Mus musculus Ndufa12 (NADH dehydrogenase [ubiquinone] 1 alpha subcomplex subunit 12) [Q7TMF3] (entries 1 to 239 of 478)

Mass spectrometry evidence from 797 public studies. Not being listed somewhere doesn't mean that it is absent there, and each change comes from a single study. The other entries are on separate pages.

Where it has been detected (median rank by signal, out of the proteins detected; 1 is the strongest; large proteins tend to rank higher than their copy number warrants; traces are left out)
kidney tubules [rank 130 of 6100 (2 studies, 120 to 140)]
gastric epithelial cells [rank 140 of 4400 (1 study)]
left ventricle [rank 170 of 4700 (6 studies, 130 to 270)]
right ventricle [rank 180 of 4800 (4 studies, 140 to 190)]
heart infarct border zone [rank 160 of 2900 (1 study)]
skeletal muscle fibers [rank 130 of 1700 (2 studies, 65 to 190)]
left atrium [rank 240 of 5300 (2 studies, 120 to 350)]
right atrium [rank 240 of 5500 (2 studies, 120 to 370)]
brown adipose tissue [rank 210 of 3800 (12 studies, middle half 180 to 270)]
heart [rank 210 of 3300 (40 studies, middle half 160 to 260)]
Purkinje cells [rank 200 of 2600 (1 study)]
corpus callosum [rank 300 of 5100 (2 studies, 260 to 350)]
muscle [rank 260 of 3500 (3 studies, 230 to 660)]
quadriceps muscle [rank 250 of 3100 (3 studies, 95 to 460)]
heart left ventricle [rank 230 of 2500 (8 studies, middle half 190 to 370)]
intestinal epithelial cells [rank 400 of 7300 (1 study)]
stomach [rank 420 of 7700 (3 studies, 310 to 1300)]
cardiomyocytes [rank 200 of 1600 (4 studies, 140 to 340)]
large intestine [rank 450 of 7300 (1 study)]
triceps brachii muscle [rank 240 of 2000 (1 study)]
muscle-tendon junction [rank 320 of 3400 (1 study)]
kidney [rank 380 of 4600 (28 studies, middle half 340 to 520)]
gastrocnemius muscle [rank 300 of 2700 (7 studies, 97 to 380)]
hypothalamus [rank 420 of 5000 (8 studies, middle half 310 to 510)]
soleus muscle [rank 310 of 2700 (9 studies, middle half 260 to 360)]
tibialis anterior muscle [rank 260 of 1900 (4 studies, 180 to 330)]
mixed forebrain culture [rank 350 of 3300 (1 study)]
aortic root [rank 300 of 2400 (1 study)]
adipose tissue [rank 520 of 6500 (1 study)]
sperm [rank 420 of 4200 (3 studies, 390 to 490)]
distal colon [rank 510 of 6000 (1 study)]
proximal colon [rank 510 of 5900 (1 study)]
skeletal muscle [rank 380 of 3200 (17 studies, middle half 300 to 580)]
extensor digitorum longus muscle [rank 390 of 3400 (2 studies, 300 to 480)]
brainstem [rank 470 of 5000 (2 studies, 460 to 480)]
splenic red pulp macrophages [rank 550 of 6400 (1 study)]
dorsal root ganglion [rank 620 of 7900 (3 studies, 440 to 760)]
small intestine epithelium [rank 470 of 4200 (2 studies, 400 to 540)]
primary neurons [rank 700 of 9200 (1 study)]
diaphragm [rank 580 of 6100 (1 study)]
cerebral microvessels [rank 360 of 2300 (1 study)]
subcutaneous adipose tissue [rank 700 of 8700 (1 study)]
dentate gyrus [rank 470 of 3800 (2 studies, 330 to 600)]
pancreatic islets [rank 620 of 5900 (5 studies, 350 to 1400)]
gonadal adipose tissue [rank 670 of 6400 (1 study)]
astrocytes [rank 700 of 6800 (2 studies, 480 to 920)]
primary hepatocytes [rank 600 of 4900 (2 studies, 520 to 670)]
kidney (Mus musculus with Mouse kidney parvovirus) [rank 390 of 2100 (1 study)]
frontal cortex [rank 560 of 4200 (3 studies, 190 to 1500)]
blood myeloid cells [rank 680 of 6000 (1 study)]
cerebellum [rank 520 of 3400 (13 studies, middle half 440 to 740)]
C2C12 myotubes [rank 560 of 3800 (3 studies, 210 to 1100)]
hippocampus [rank 580 of 4100 (48 studies, middle half 420 to 810)]
colon epithelium (Mus musculus with Citrobacter rodentium) [rank 730 of 6300 (1 study)]
spinal cord [rank 540 of 3300 (5 studies, 360 to 740)]
brain endothelial cells [rank 620 of 4300 (5 studies, 260 to 680)]
cerebral cortex [rank 630 of 4400 (16 studies, middle half 420 to 710)]
liver-recruited macrophages [rank 650 of 4600 (1 study)]
hematopoietic progenitor cells [rank 790 of 6600 (1 study)]
peritoneal macrophages [rank 820 of 6800 (1 study)]
brain [rank 660 of 4400 (45 studies, middle half 450 to 1000)]
glomerulus [rank 650 of 4200 (5 studies, 310 to 1700)]
thoracic aorta [rank 900 of 7900 (1 study)]
visceral adipose tissue [rank 950 of 8700 (1 study)]
subcutaneous white adipose tissue [rank 800 of 6100 (3 studies, 760 to 1100)]
striatum [rank 700 of 4600 (10 studies, middle half 640 to 1300)]
colon epithelial cells [rank 800 of 5800 (4 studies, 460 to 1100)]
intestinal crypts [rank 680 of 4100 (1 study)]
hippocampal neurons [rank 910 of 7300 (2 studies, 310 to 1500)]
medial prefrontal cortex [rank 530 of 2400 (1 study)]
back skin dermis [rank 480 of 1900 (1 study)]
kidney glomerulus [rank 1000 of 8800 (1 study)]
hepatocytes [rank 710 of 3900 (5 studies, 400 to 990)]
tendon [rank 680 of 3600 (1 study)]
motor cortex [rank 520 of 2100 (1 study)]
prefrontal cortex [rank 870 of 5600 (4 studies, 620 to 960)]
cortical cultures [rank 770 of 4200 (1 study)]
ventral tegmental area [rank 680 of 3200 (1 study)]
ear dermis [rank 530 of 2000 (1 study)]
cardiac outflow tract [rank 970 of 6200 (1 study)]
thalamus [rank 890 of 5200 (2 studies, 540 to 1300)]
gonadal white adipocytes [rank 1100 of 7600 (1 study)]
liver [rank 870 of 4800 (90 studies, middle half 720 to 1100)]
hippocampal CA pyramidal cell layer [rank 770 of 3800 (1 study)]
pancreatic cancer organoids [rank 910 of 5100 (1 study)]
back skin [rank 770 of 3600 (1 study)]
cortex [rank 650 of 2500 (5 studies, 200 to 1500)]
pancreas [rank 900 of 4800 (4 studies, 220 to 980)]
ileum [rank 810 of 3800 (2 studies, 720 to 900)]
MIN6 cells [rank 1000 of 5600 (2 studies, 820 to 1200)]
olfactory bulb [rank 800 of 3600 (3 studies, 490 to 1300)]
prostate [rank 750 of 3100 (2 studies, 740 to 750)]
neural retina [rank 1100 of 6200 (2 studies)]
rectus femoris muscle [rank 720 of 2700 (1 study)]
jejunum [rank 1000 of 5400 (3 studies, 570 to 2200)]
medial forebrain bundle [rank 540 of 1500 (1 study)]
forebrain [rank 970 of 4700 (2 studies, 940 to 990)]
type II pneumocytes [rank 570 of 1600 (1 study)]
spinal cord macrophages [rank 1300 of 8400 (1 study)]
circle of Willis [rank 900 of 4000 (1 study)]
Y1 cells [rank 840 of 3400 (1 study)]
cultured microglia [rank 1200 of 7000 (1 study)]
glomeruli [rank 1500 of 9700 (1 study)]
EpH4 cells [rank 640 of 1800 (1 study)]
nucleus accumbens [rank 620 of 1700 (4 studies, 530 to 2200)]
alveolar macrophages [rank 960 of 4000 (1 study)]
ventral mesencephalon [rank 580 of 1500 (1 study)]
intestine [rank 1200 of 6000 (4 studies, 930 to 1800)]
CD4+ T cells [rank 1300 of 7100 (7 studies, 670 to 2500)]
intestinal organoids [rank 1000 of 4600 (3 studies, 1000 to 1100)]
Th2 cells [rank 1300 of 7100 (1 study)]
late 2-cell embryo [rank 1100 of 5200 (2 studies, 930 to 1300)]
sciatic nerve [rank 1300 of 6400 (5 studies, 720 to 1800)]
caudate putamen [rank 600 of 1500 (1 study)]
induced regulatory T cells [rank 960 of 3800 (1 study)]
retina [rank 870 of 3100 (15 studies, middle half 560 to 960)]
thymus [rank 1400 of 7800 (3 studies, 1200 to 2300)]
cortical cultures (Mus musculus with Human alphaherpesvirus 1) [rank 1000 of 4100 (1 study)]
pelvis [rank 1300 of 6100 (1 study)]
mast cells [rank 1300 of 6600 (1 study)]
aorta [rank 1000 of 4000 (4 studies, 920 to 2100)]
MII oocytes [rank 1200 of 5200 (2 studies, 1000 to 1300)]
late 1-cell embryo [rank 1200 of 5200 (2 studies, 910 to 1500)]
preosteoclasts [rank 1200 of 5600 (1 study)]
forearm bone [rank 1300 of 6400 (1 study)]
paw skin [rank 1400 of 6900 (2 studies, 1300 to 1400)]
hippocampal graft (Homo sapiens with Mus musculus) [rank 1500 of 7600 (1 study)]
microglia [rank 1300 of 6000 (9 studies)]
marginal zone B cells [rank 1200 of 4900 (1 study)]
splenic marginal zone B cells [rank 1200 of 4900 (1 study)]
dorsal root ganglion macrophages [rank 750 of 1900 (1 study)]
CGR8 cells [rank 1300 of 6000 (1 study)]
pulmonary artery smooth muscle cells [rank 830 of 2200 (1 study)]
epididymal white adipose tissue [rank 1200 of 4800 (5 studies, 1100 to 1900)]
fibroblasts [rank 1400 of 6400 (2 studies)]
spinal cord neural stem cells [rank 1300 of 5400 (1 study)]
primary myoblasts [rank 1300 of 5000 (2 studies, 1000 to 1500)]
bone marrow [rank 1200 of 4400 (4 studies, 580 to 1400)]
dentate gyrus granule cell layer [rank 1100 of 3700 (1 study)]
cecum [rank 1200 of 4200 (1 study)]
kidney cortex [rank 760 of 1700 (2 studies, 430 to 1100)]
bone marrow-derived dendritic cells (Mus musculus with Murine coronavirus) [rank 930 of 2600 (1 study)]
mini-oocytes [rank 1500 of 6000 (1 study)]
cortical neurons [rank 1300 of 4900 (9 studies, middle half 920 to 1600)]
colon enterocytes [rank 740 of 1500 (1 study)]
submandibular gland [rank 1200 of 3900 (1 study)]
femur [rank 1500 of 6200 (1 study)]
osteoclasts [rank 1100 of 3400 (1 study)]
cone photoreceptors [rank 650 of 1100 (1 study)]
GT1-7 cells [rank 1200 of 3700 (1 study)]
flexor digitorum brevis muscle [rank 790 of 1700 (1 study)]
small intestine [rank 1500 of 6000 (2 studies, 1300 to 1700)]
bone marrow inflammatory monocytes [rank 1600 of 6700 (1 study)]
Neuro-2a cells [rank 1600 of 6900 (3 studies, 1500 to 1700)]
pancreatic epithelial cells [rank 1400 of 5400 (1 study)]
embryo [rank 1500 of 5400 (2 studies, 1200 to 1700)]
IMG microglial cells [rank 1800 of 7700 (2 studies, 1400 to 2100)]
spleen [rank 1700 of 7000 (10 studies, middle half 1500 to 2000)]
liver sinusoidal endothelial cells [rank 1600 of 6500 (1 study)]
cortical astrocytes [rank 1600 of 6500 (1 study)]
KP-1 cells [rank 1200 of 3600 (1 study)]
B cells [rank 1600 of 6000 (3 studies, 1400 to 3200)]
colon [rank 1200 of 3400 (11 studies, middle half 1000 to 1600)]
bone marrow pro/pre-B cells [rank 1300 of 4200 (1 study)]
spermatocytes [rank 1700 of 7000 (1 study)]
colon absorptive progenitor cells [rank 830 of 1600 (1 study)]
embryonic cerebral cortex [rank 1600 of 6200 (2 studies, 1400 to 1800)]
alveolar type 2 cells [rank 1300 of 3700 (1 study)]
spinal cord stem cell cultures [rank 1500 of 4900 (1 study)]
γδT17 cells [rank 1700 of 6100 (1 study)]
neural stem cells [rank 1700 of 6500 (2 studies, 1600 to 1800)]
oocytes [rank 1300 of 3600 (4 studies, 830 to 2000)]
MH22a cells [rank 1700 of 6300 (1 study)]
lung [rank 1600 of 5700 (19 studies, middle half 1300 to 2000)]
cultured hippocampal neurons [rank 1400 of 4400 (1 study)]
Hoxb8-FL cells [rank 1100 of 2600 (1 study)]
3T3-L1 adipocytes [rank 1200 of 3000 (1 study)]
small cell lung cancer cells [rank 1700 of 5700 (1 study)]
bone marrow monocytes [rank 1400 of 4100 (1 study)]
morula [rank 1300 of 3500 (2 studies, 1100 to 1500)]
LM3 cells [rank 1700 of 5800 (1 study)]
pancreatic cancer cells [rank 1900 of 7100 (1 study)]
leukemia stem cells [rank 1700 of 6100 (2 studies, 1600 to 1900)]
preCFU-E bone marrow progenitors [rank 1500 of 4400 (1 study)]
colon crypt stem cells [rank 910 of 1600 (1 study)]
KPK cells [rank 1400 of 3700 (1 study)]
superior mesenteric artery [rank 1100 of 2400 (1 study)]
ovary [rank 1900 of 6900 (2 studies, 1900 to 2000)]
muscle stem cells [rank 1800 of 5900 (2 studies, 1200 to 2300)]
CD8+ T cells [rank 1900 of 6600 (13 studies, middle half 1200 to 2100)]
Paneth cells [rank 1600 of 4600 (1 study)]
Paneth cells (Mus musculus with Salmonella enterica) [rank 1600 of 4600 (1 study)]
RAW264.7 cells [rank 1700 of 5100 (4 studies, 700 to 2100)]
renal proximal tubule cells [rank 1100 of 2000 (1 study)]
hepatoma cells [rank 2200 of 8600 (1 study)]
calvarial osteoblasts [rank 1600 of 4800 (1 study)]
cardiac endothelial cells [rank 1100 of 2100 (1 study)]
mesangial cells [rank 1400 of 3500 (1 study)]
N9 microglia [rank 1900 of 6300 (1 study)]
forepaw [rank 1400 of 3500 (1 study)]
spleen B cells [rank 1800 of 5900 (2 studies, 1700 to 1900)]
immortalized macrophages [rank 1700 of 4900 (1 study)]
spermatogonia [rank 1900 of 5900 (2 studies, 1600 to 2100)]
spleen T cells [rank 1400 of 3300 (1 study)]
forebrain excitatory neurons [rank 1700 of 4700 (1 study)]
2-cell embryo [rank 930 of 1500 (1 study)]
blastocyst [rank 1600 of 4400 (3 studies, 1200 to 1900)]
blood progenitor cells [rank 2200 of 8300 (1 study)]
testis [rank 1800 of 5500 (8 studies, middle half 1600 to 2000)]
preMegE bone marrow progenitors [rank 1600 of 4200 (1 study)]
RAW264.7 cells (Mus musculus with Streptococcus suis) [rank 1300 of 2800 (1 study)]
neuroblastoma tumor [rank 2300 of 8200 (2 studies, 1800 to 2700)]
calvaria [rank 1700 of 4600 (1 study)]
round spermatids [rank 2000 of 6100 (2 studies, 1400 to 2500)]
BV-2 cells [rank 2000 of 6100 (4 studies, 800 to 2900)]
Th17 cells [rank 1700 of 4600 (2 studies, 1700 to 1800)]
C2C12 cells [rank 2000 of 6100 (2 studies, 1400 to 2500)]
bone marrow-derived dendritic cells [rank 1300 of 2600 (1 study)]
T cells [rank 2000 of 6100 (3 studies, 1900 to 3600)]
activated B cells [rank 2300 of 7800 (2 studies, 2200 to 2300)]
cortico-hippocampal neurons [rank 1600 of 3800 (1 study)]
sublingual gland [rank 1600 of 3900 (1 study)]
kidney medullary cells [rank 1700 of 4200 (1 study)]
cortical neurons (Mus musculus with West Nile virus) [rank 1800 of 4800 (1 study)]
metaphase II oocytes [rank 1100 of 1600 (1 study)]
full-grown oocytes [rank 1700 of 4200 (1 study)]
Hepa 1-6 cells [rank 2100 of 6100 (2 studies, 1600 to 2500)]
macrophages [rank 2000 of 5500 (2 studies, 1500 to 2400)]
hippocampal slice culture [rank 1100 of 1800 (1 study)]
J774A.1 cells [rank 2100 of 5900 (1 study)]
pluripotent stem cells [rank 2300 of 7000 (1 study)]
gastruloids [rank 1900 of 5000 (1 study)]
tenocytes [rank 2200 of 6200 (1 study)]
naive CD8+ T cells [rank 1900 of 4700 (2 studies, 1600 to 2200)]
lung tumor [rank 2000 of 5000 (2 studies, 1500 to 2500)]
embryonic fibroblasts [rank 2300 of 6400 (21 studies, middle half 1600 to 2800)]
NSC-34 cells [rank 2300 of 6300 (1 study)]
immortalized bone marrow-derived macrophages [rank 2100 of 5100 (3 studies, 1600 to 2600)]
CLU177 cells [rank 1900 of 4100 (1 study)]